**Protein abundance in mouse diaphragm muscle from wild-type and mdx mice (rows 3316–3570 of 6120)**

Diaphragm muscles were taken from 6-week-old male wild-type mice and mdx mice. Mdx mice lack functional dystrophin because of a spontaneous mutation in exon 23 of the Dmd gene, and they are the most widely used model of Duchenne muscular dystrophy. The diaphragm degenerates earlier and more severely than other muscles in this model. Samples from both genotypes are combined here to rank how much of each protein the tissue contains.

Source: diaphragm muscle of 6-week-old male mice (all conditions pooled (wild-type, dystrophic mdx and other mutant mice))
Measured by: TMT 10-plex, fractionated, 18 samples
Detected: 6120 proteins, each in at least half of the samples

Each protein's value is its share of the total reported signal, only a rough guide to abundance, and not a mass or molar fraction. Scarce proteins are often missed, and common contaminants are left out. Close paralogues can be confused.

Mapda, N6-Methyl-AMP deaminase [Q80SY6]  40 ppm
Cyp2e1, Cytochrome P450 2E1 [Q05421]  39 ppm
Bst2, Bone marrow stromal antigen 2 [Q8R2Q8]  39 ppm
Ylpm1, YLP motif-containing protein 1 [Q9R0I7]  39 ppm
Cstb, Cystatin-B [Q62426]  39 ppm
Tppp, Tubulin polymerization-promoting protein [Q7TQD2]  39 ppm
Kif3b, Kinesin-like protein KIF3B [Q61771]  39 ppm
Plpp1, Phospholipid phosphatase 1 [Q61469]  39 ppm
Rere, Arginine-glutamic acid dipeptide repeats protein [Q80TZ9]  39 ppm
Thoc7, THO complex subunit 7 homolog [Q7TMY4]  39 ppm
Cnn2, Calponin-2 [Q08093]  39 ppm
Tsc1, Hamartin [Q9EP53]  39 ppm
Erlec1, Endoplasmic reticulum lectin 1 [Q8VEH8]  39 ppm
Iqsec1, IQ motif and SEC7 domain-containing protein 1 [Q8R0S2]  39 ppm
Ipo4, Importin-4 [Q8VI75]  39 ppm
Tbl1x, F-box-like/WD repeat-containing protein TBL1X [Q9QXE7]  39 ppm
Gga2, ADP-ribosylation factor-binding protein GGA2 [Q6P5E6]  39 ppm
Smchd1, Structural maintenance of chromosomes flexible hinge domain-containing protein 1 [Q6P5D8]  39 ppm
Prune2, Protein prune homolog 2 [Q52KR3]  39 ppm
Pkn2, Serine/threonine-protein kinase N2 [Q8BWW9]  39 ppm
Fitm2, Acyl-coenzyme A diphosphatase FITM2 [P59266]  39 ppm
Gde1, Glycerophosphodiester phosphodiesterase 1 [Q9JL56]  39 ppm
Dhx36, ATP-dependent DNA/RNA helicase DHX36 [Q8VHK9]  39 ppm
Elp2, Elongator complex protein 2 [Q91WG4]  39 ppm
Vps41, Vacuolar protein sorting-associated protein 41 homolog [Q5KU39]  39 ppm
Cfap298, Cilia- and flagella-associated protein 298 [Q8BL95]  39 ppm
Dnm3, Dynamin-3 [Q8BZ98]  39 ppm
Pkia, cAMP-dependent protein kinase inhibitor alpha [P63248]  39 ppm
Pex5, Peroxisomal targeting signal 1 receptor [O09012]  39 ppm
Chmp2b, Charged multivesicular body protein 2b [Q8BJF9]  39 ppm
Cirbp, Cold-inducible RNA-binding protein [P60824]  39 ppm
Rab9a, Ras-related protein Rab-9A [Q9R0M6]  39 ppm
Wdr37, WD repeat-containing protein 37 [Q8CBE3]  39 ppm
Fbxo22, F-box only protein 22 [Q78JE5]  39 ppm
Dcxr, L-xylulose reductase [Q91X52]  39 ppm
Enpp1, Ectonucleotide pyrophosphatase/phosphodiesterase family member 1 [P06802]  39 ppm
Tpd52, Tumor protein D52 [Q62393]  39 ppm
Bles03, UPF0696 protein C11orf68 homolog [Q8VD62]  39 ppm
Pgrmc1, Membrane-associated progesterone receptor component 1 [O55022]  39 ppm
Daglb, Diacylglycerol lipase-beta [Q91WC9]  39 ppm
Mrpl30, Large ribosomal subunit protein uL30m [Q9D7N6]  39 ppm
Snca, Alpha-synuclein [O55042]  39 ppm
Mad1l1, Mitotic spindle assembly checkpoint protein MAD1 [Q9WTX8]  38 ppm
Kif16b, Kinesin-like protein KIF16B [B1AVY7]  38 ppm
Mocs2, Molybdopterin synthase catalytic subunit [Q9Z223]  38 ppm
Pes1, Pescadillo homolog [Q9EQ61]  38 ppm
Manba, Beta-mannosidase [Q8K2I4]  38 ppm
Slc25a42, Mitochondrial coenzyme A transporter SLC25A42 [Q8R0Y8]  38 ppm
Hsd11b1, 11-beta-hydroxysteroid dehydrogenase 1 [P50172]  38 ppm
Sin3a, Paired amphipathic helix protein Sin3a [Q60520]  38 ppm
Sec31b, Protein transport protein Sec31B [Q3TZ89]  38 ppm
Thtpa, Thiamine-triphosphatase [Q8JZL3]  38 ppm
Ssr1, Translocon-associated protein subunit alpha [Q9CY50]  38 ppm
Iba57, Iron-sulfur cluster assembly factor IBA57, mitochondrial [Q8CAK1]  38 ppm
Mrps25, Small ribosomal subunit protein mS25 [Q9D125]  38 ppm
Atg16l1, Autophagy-related protein 16-1 [Q8C0J2]  38 ppm
Hddc2, 5'-deoxynucleotidase HDDC2 [Q3SXD3]  38 ppm
Cyria, CYFIP-related Rac1 interactor A [Q8BHZ0]  38 ppm
Pin1, Peptidyl-prolyl cis-trans isomerase NIMA-interacting 1 [Q9QUR7]  38 ppm
Gar1, H/ACA ribonucleoprotein complex subunit 1 [Q9CY66]  38 ppm
Prkcb, Protein kinase C beta type [P68404]  38 ppm
Apbb1ip, Amyloid beta A4 precursor protein-binding family B member 1-interacting protein [Q8R5A3]  38 ppm
Atp6v1f, V-type proton ATPase subunit F [Q9D1K2]  38 ppm
Anks1a, Ankyrin repeat and SAM domain-containing protein 1A [P59672]  38 ppm
Scyl1, N-terminal kinase-like protein [Q9EQC5]  38 ppm
Bri3bp, BRI3-binding protein [Q8BXV2]  38 ppm
Ube2z, Ubiquitin-conjugating enzyme E2 Z [Q3UE37]  38 ppm
Rp2, Protein XRP2 [Q9EPK2]  38 ppm
Gmppb, Mannose-1-phosphate guanylyltransferase catalytic subunit beta [Q8BTZ7]  38 ppm
Ctnnbl1, Beta-catenin-like protein 1 [Q9CWL8]  38 ppm
Tex10, Testis-expressed protein 10 [Q3URQ0]  38 ppm
Prpf4, U4/U6 small nuclear ribonucleoprotein Prp4 [Q9DAW6]  38 ppm
Pla2g12a, Group XIIA secretory phospholipase A2 [Q9EPR2]  38 ppm
Shtn1, Shootin-1 [Q8K2Q9]  38 ppm
Mcfd2, Multiple coagulation factor deficiency protein 2 homolog [Q8K5B2]  38 ppm
Nudt9, ADP-ribose pyrophosphatase, mitochondrial [Q8BVU5]  38 ppm
Cox6a1, Cytochrome c oxidase subunit 6A1, mitochondrial [P43024]  38 ppm
Ciao3, Cytosolic iron-sulfur assembly component 3 [Q7TMW6]  38 ppm
Chchd6, MICOS complex subunit Mic25 [Q91VN4]  38 ppm
Specc1, Cytospin-B [Q5SXY1]  38 ppm
Gtf3c1, General transcription factor 3C polypeptide 1 [Q8K284]  38 ppm
Ociad2, OCIA domain-containing protein 2 [Q9D8W7]  37 ppm
Cbr3, Carbonyl reductase [NADPH] 3 [Q8K354]  37 ppm
Micall1, MICAL-like protein 1 [Q8BGT6]  37 ppm
Stx2, Syntaxin-2 [Q00262]  37 ppm
Snx18, Sorting nexin-18 [Q91ZR2]  37 ppm
Slc25a13, Electrogenic aspartate/glutamate antiporter SLC25A13, mitochondrial [Q9QXX4]  37 ppm
Tor1aip2, Torsin-1A-interacting protein 2 [Q8BYU6]  37 ppm
Ighg1, Ig gamma-1 chain C region secreted form [P01868]  37 ppm
F10, Coagulation factor X [O88947]  37 ppm
Ramac, RNA guanine-N7 methyltransferase activating subunit [Q9CQY2]  37 ppm
Gpat3, Glycerol-3-phosphate acyltransferase 3 [Q8C0N2]  37 ppm
Chchd1, Small ribosomal subunit protein mS37 [Q9CQA6]  37 ppm
Gstm7, Glutathione S-transferase Mu 7 [Q80W21]  37 ppm
Trabd, TraB domain-containing protein [Q99JY4]  37 ppm
Pon1, Serum paraoxonase/arylesterase 1 [P52430]  37 ppm
Rnf25, E3 ubiquitin-protein ligase RNF25 [Q9QZR0]  37 ppm
Ampd3, AMP deaminase 3 [O08739]  37 ppm
Hint3, Adenosine 5'-monophosphoramidase HINT3 [Q9CPS6]  37 ppm
Tomm20, Mitochondrial import receptor subunit TOM20 homolog [Q9DCC8]  37 ppm
Fhip1a, FHF complex subunit HOOK-interacting protein 1A [Q505K2]  37 ppm
Afap1l1, Actin filament-associated protein 1-like 1 [Q8BZI0]  37 ppm
Larp4, La-related protein 4 [Q8BWW4]  37 ppm
Rpl38, Large ribosomal subunit protein eL38 [Q9JJI8]  37 ppm
Itgb3, Integrin beta-3 [O54890]  37 ppm
Mrpl2, Large ribosomal subunit protein uL2m [Q9D773]  37 ppm
Itm2b, Integral membrane protein 2B [O89051]  37 ppm
Trim63, E3 ubiquitin-protein ligase TRIM63 [Q38HM4]  37 ppm
Ttc27, Tetratricopeptide repeat protein 27 [Q8CD92]  37 ppm
Itih5, Inter-alpha-trypsin inhibitor heavy chain H5 [Q8BJD1]  37 ppm
Hmga1, High mobility group protein HMG-I/HMG-Y [P17095]  37 ppm
Camsap1, Calmodulin-regulated spectrin-associated protein 1 [A2AHC3]  37 ppm
Pelo, Protein pelota homolog [Q80X73]  37 ppm
Vamp5, Vesicle-associated membrane protein 5 [Q9Z2P8]  37 ppm
Sel1l, Protein sel-1 homolog 1 [Q9Z2G6]  37 ppm
Prmt3, Protein arginine N-methyltransferase 3 [Q922H1]  37 ppm
Dars2, Aspartate--tRNA ligase, mitochondrial [Q8BIP0]  37 ppm
Nucks1, Nuclear ubiquitous casein and cyclin-dependent kinase substrate 1 [Q80XU3]  37 ppm
Eefsec, Selenocysteine-specific elongation factor [Q9JHW4]  37 ppm
Serpina3m, Serine protease inhibitor A3M [Q03734]  37 ppm
Exoc6b, Exocyst complex component 6B [A6H5Z3]  37 ppm
Rbfox1/Rbfox2/Rbfox3, RNA binding protein fox-1 homolog 1 [Q9JJ43]  37 ppm
Calcoco1, Calcium-binding and coiled-coil domain-containing protein 1 [Q8CGU1]  37 ppm
Mien1, Migration and invasion enhancer 1 [Q9CQ86]  37 ppm
Cib1, Calcium and integrin-binding protein 1 [Q9Z0F4]  37 ppm
Stx17, Syntaxin-17 [Q9D0I4]  36 ppm
Sipa1, Signal-induced proliferation-associated protein 1 [P46062]  36 ppm
Plcl2, Inactive phospholipase C-like protein 2 [Q8K394]  36 ppm
Armh3, Armadillo-like helical domain-containing protein 3 [Q6PD19]  36 ppm
Myo1g, Unconventional myosin-Ig [Q5SUA5]  36 ppm
Ppp1r8, Nuclear inhibitor of protein phosphatase 1 [Q8R3G1]  36 ppm
Mrto4, mRNA turnover protein 4 homolog [Q9D0I8]  36 ppm
Snrnp40, U5 small nuclear ribonucleoprotein 40 kDa protein [Q6PE01]  36 ppm
Gtf2f2, General transcription factor IIF subunit 2 [Q8R0A0]  36 ppm
RO60, RNA-binding protein Ro60 [O08848]  36 ppm
Ergic1, Endoplasmic reticulum-Golgi intermediate compartment protein 1 [Q9DC16]  36 ppm
Mre11, Double-strand break repair protein MRE11 [Q61216]  36 ppm
Wipi1, WD repeat domain phosphoinositide-interacting protein 1 [Q8R3E3]  36 ppm
Acss3, Acyl-CoA synthetase short-chain family member 3, mitochondrial [Q14DH7]  36 ppm
Zfand6, AN1-type zinc finger protein 6 [Q9DCH6]  36 ppm
Plekho2, Pleckstrin homology domain-containing family O member 2 [Q8K124]  36 ppm
Xrn1, 5'-3' exoribonuclease 1 [P97789]  36 ppm
Snrpc, U1 small nuclear ribonucleoprotein C [Q62241]  36 ppm
Mrpl20, Large ribosomal subunit protein bL20m [Q9CQL4]  36 ppm
Pard3, Partitioning defective 3 homolog [Q99NH2]  36 ppm
Aldh16a1, Aldehyde dehydrogenase family 16 member A1 [Q571I9]  36 ppm
Taok3, Serine/threonine-protein kinase TAO3 [Q8BYC6]  36 ppm
Pon3, Serum paraoxonase/lactonase 3 [Q62087]  36 ppm
Mul1, Mitochondrial ubiquitin ligase activator of NFKB 1 [Q8VCM5]  36 ppm
Mmrn1, Multimerin-1 [B2RPV6]  36 ppm
Ghdc, GH3 domain-containing protein [Q99J23]  36 ppm
Tgoln1/Tgoln2, Trans-Golgi network integral membrane protein 1 [Q62313]  36 ppm
Zc3hav1, Zinc finger CCCH-type antiviral protein 1 [Q3UPF5]  36 ppm
Rnase4, Ribonuclease 4 [Q9JJH1]  36 ppm
Chchd2, Coiled-coil-helix-coiled-coil-helix domain-containing protein 2 [Q9D1L0]  36 ppm
Lrrn4, Leucine-rich repeat neuronal protein 4 [P59383]  36 ppm
Glb1, Beta-galactosidase [P23780]  36 ppm
Tbc1d24, TBC1 domain family member 24 [Q3UUG6]  36 ppm
Arpin, Arpin [Q9D0A3]  36 ppm
Osbpl11, Oxysterol-binding protein-related protein 11 [Q8CI95]  36 ppm
Aldh1b1, Aldehyde dehydrogenase X, mitochondrial [Q9CZS1]  36 ppm
Mrps14, Small ribosomal subunit protein uS14m [Q9CR88]  36 ppm
Atg4b, Cysteine protease ATG4B [Q8BGE6]  36 ppm
Tmed4, Transmembrane emp24 domain-containing protein 4 [Q8R1V4]  36 ppm
Bnip3, BCL2/adenovirus E1B 19 kDa protein-interacting protein 3 [O55003]  36 ppm
Tma16, Translation machinery-associated protein 16 [Q9CR02]  36 ppm
Cd44, CD44 antigen [P15379]  36 ppm
Vamp8, Vesicle-associated membrane protein 8 [O70404]  36 ppm
Cdc42bpa, Serine/threonine-protein kinase MRCK alpha [Q3UU96]  36 ppm
Mif, Macrophage migration inhibitory factor [P34884]  36 ppm
Lrp2, Low-density lipoprotein receptor-related protein 2 [A2ARV4]  36 ppm
Mpdz, Multiple PDZ domain protein [Q8VBX6]  36 ppm
Hycc1, Hyccin [Q6P9N1]  36 ppm
Timm23, Mitochondrial import inner membrane translocase subunit Tim23 [Q9WTQ8]  36 ppm
Mrpl4, Large ribosomal subunit protein uL4m [Q9DCU6]  36 ppm
Ppp2r5e, Serine/threonine-protein phosphatase 2A 56 kDa regulatory subunit epsilon isoform [Q61151]  36 ppm
Tpmt, Thiopurine S-methyltransferase [O55060]  36 ppm
Acot1, Acyl-coenzyme A thioesterase 1 [O55137]  35 ppm
Cab39l, Calcium-binding protein 39-like [Q9DB16]  35 ppm
Farp1, FERM, ARHGEF and pleckstrin domain-containing protein 1 [F8VPU2]  35 ppm
Arnt, Aryl hydrocarbon receptor nuclear translocator [P53762]  35 ppm
Ilkap, Integrin-linked kinase-associated serine/threonine phosphatase 2C [Q8R0F6]  35 ppm
Amotl1, Angiomotin-like protein 1 [Q9D4H4]  35 ppm
Umps, Uridine 5'-monophosphate synthase [P13439]  35 ppm
Mrpl9, Large ribosomal subunit protein bL9m [Q99N94]  35 ppm
Trafd1, TRAF-type zinc finger domain-containing protein 1 [Q3UDK1]  35 ppm
Tmem11, Transmembrane protein 11, mitochondrial [Q8BK08]  35 ppm
Shoc2, Leucine-rich repeat protein SHOC-2 [O88520]  35 ppm
Ppp1r21, Protein phosphatase 1 regulatory subunit 21 [Q3TDD9]  35 ppm
Snu13, NHP2-like protein 1 [Q9D0T1]  35 ppm
Ralb, Ras-related protein Ral-B [Q9JIW9]  35 ppm
Cnrip1, CB1 cannabinoid receptor-interacting protein 1 [Q5M8N0]  35 ppm
Smarcb1, SWI/SNF-related matrix-associated actin-dependent regulator of chromatin subfamily B member 1 [Q9Z0H3]  35 ppm
Mtnd5, NADH-ubiquinone oxidoreductase chain 5 [P03921]  35 ppm
Pithd1, PITH domain-containing protein 1 [Q8BWR2]  35 ppm
Rptor, Regulatory-associated protein of mTOR [Q8K4Q0]  35 ppm
Snupn, Snurportin-1 [Q80W37]  35 ppm
Adam9, Disintegrin and metalloproteinase domain-containing protein 9 [Q61072]  35 ppm
Cops8, COP9 signalosome complex subunit 8 [Q8VBV7]  35 ppm
Noa1, Nitric oxide-associated protein 1 [Q9JJG9]  35 ppm
Dpm1, Dolichol-phosphate mannosyltransferase subunit 1 [O70152]  35 ppm
Tmem87a, Transmembrane protein 87A [Q8BXN9]  35 ppm
Tmcc1, Transmembrane and coiled-coil domains protein 1 [Q69ZZ6]  35 ppm
Cstf1, Cleavage stimulation factor subunit 1 [Q99LC2]  35 ppm
Mrps21, Small ribosomal subunit protein bS21m [P58059]  35 ppm
Magt1, Dolichyl-diphosphooligosaccharide--protein glycosyltransferase subunit MAGT1 [Q9CQY5]  35 ppm
Stat6, Signal transducer and transcription activator 6 [P52633]  35 ppm
Surf4, Surfeit locus protein 4 [Q64310]  35 ppm
Coa5, Cytochrome c oxidase assembly factor 5 [Q99M07]  35 ppm
Pkhd1l1, Fibrocystin-L [Q80ZA4]  35 ppm
Lama5, Laminin subunit alpha-5 [Q61001]  35 ppm
Acsl4, Long-chain-fatty-acid--CoA ligase 4 [Q9QUJ7]  35 ppm
Gtpbp4, GTP-binding protein 4 [Q99ME9]  35 ppm
Phyhd1, Phytanoyl-CoA dioxygenase domain-containing protein 1 [Q9DB26]  35 ppm
Nudt16, U8 snoRNA-decapping enzyme [Q6P3D0]  35 ppm
Chm, Rab proteins geranylgeranyltransferase component A 1 [Q9QXG2]  35 ppm
Kalrn, Kalirin [A2CG49]  34 ppm
Ash2l, Set1/Ash2 histone methyltransferase complex subunit ASH2 [Q91X20]  34 ppm
Cst3, Cystatin-C [P21460]  34 ppm
Scamp3, Secretory carrier-associated membrane protein 3 [O35609]  34 ppm
Prmt7, Protein arginine N-methyltransferase 7 [Q922X9]  34 ppm
Mbl2, Mannose-binding protein C [P41317]  34 ppm
Brcc3, Lys-63-specific deubiquitinase BRCC36 [P46737]  34 ppm
Atp2c1, Calcium-transporting ATPase type 2C member 1 [Q80XR2]  34 ppm
Ndufaf6, NADH dehydrogenase (ubiquinone) complex I, assembly factor 6 [A2AIL4]  34 ppm
Ube3c, Ubiquitin-protein ligase E3C [Q80U95]  34 ppm
Itsn2, Intersectin-2 [Q9Z0R6]  34 ppm
Aif1, Allograft inflammatory factor 1 [O70200]  34 ppm
Gopc, Golgi-associated PDZ and coiled-coil motif-containing protein [Q8BH60]  34 ppm
Pym1, Partner of Y14 and mago [Q8CHP5]  34 ppm
Pbrm1, Protein polybromo-1 [Q8BSQ9]  34 ppm
Hdac10, Polyamine deacetylase HDAC10 [Q6P3E7]  34 ppm
Enoph1, Enolase-phosphatase E1 [Q8BGB7]  34 ppm
Cc2d1a, Coiled-coil and C2 domain-containing protein 1A [Q8K1A6]  34 ppm
Fdx1, Adrenodoxin, mitochondrial [P46656]  34 ppm
Rabgef1, Rab5 GDP/GTP exchange factor [Q9JM13]  34 ppm
Snrpb2, U2 small nuclear ribonucleoprotein B'' [Q9CQI7]  34 ppm
Tagln3, Transgelin-3 [Q9R1Q8]  34 ppm
Ubr5, E3 ubiquitin-protein ligase UBR5 [Q80TP3]  34 ppm
Grk2/Grk3, Beta-adrenergic receptor kinase 1 [Q99MK8]  34 ppm
Cdk16, Cyclin-dependent kinase 16 [Q04735]  34 ppm
Jcad, Junctional cadherin 5-associated protein [Q5DTX6]  34 ppm
Mtatp6, ATP synthase F(0) complex subunit a [P00848]  34 ppm
Tomm22, Mitochondrial import receptor subunit TOM22 homolog [Q9CPQ3]  34 ppm
Tmem182, Transmembrane protein 182 [B2RVY9]  34 ppm
Srsf3, Serine/arginine-rich splicing factor 3 [P84104]  34 ppm
Tbc1d22a, TBC1 domain family member 22A [Q8R5A6]  34 ppm
Rraga/Rragb, Ras-related GTP-binding protein A [Q80X95]  34 ppm
Q9CWU4, UPF0690 protein C1orf52 homolog  33 ppm
Sycp1, Synaptonemal complex protein 1 [Q62209]  33 ppm
Pcbd2, Pterin-4-alpha-carbinolamine dehydratase 2 [Q9CZL5]  33 ppm
Podn, Podocan [Q7TQ62]  33 ppm
Smim12, Small integral membrane protein 12 [Q78RX3]  33 ppm
Ppp2r5b, Serine/threonine-protein phosphatase 2A 56 kDa regulatory subunit beta isoform [Q6PD28]  33 ppm
Lsm6, U6 snRNA-associated Sm-like protein LSm6 [P62313]  33 ppm